Title: Trps1 – Transcriptional repressor GATA binding 1, Rattus norvegicus [A0A8I5ZWX6]

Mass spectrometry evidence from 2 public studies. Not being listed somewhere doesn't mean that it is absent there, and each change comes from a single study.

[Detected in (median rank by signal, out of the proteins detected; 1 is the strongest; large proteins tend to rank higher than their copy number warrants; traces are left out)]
  NR8383 cells  no. 2800 of 6000 (1 study)
  INS-1E cells  no. 5800 of 10000 (1 study)

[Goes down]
  iE-DAP (24 h) vs untreated [rat alveolar macrophage NR8383 cells]: 1.5× (n=4)

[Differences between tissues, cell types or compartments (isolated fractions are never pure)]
  membrane fraction vs total lysate [Rattus norvegicus INS-1E cells]: 1.7× higher (n=3)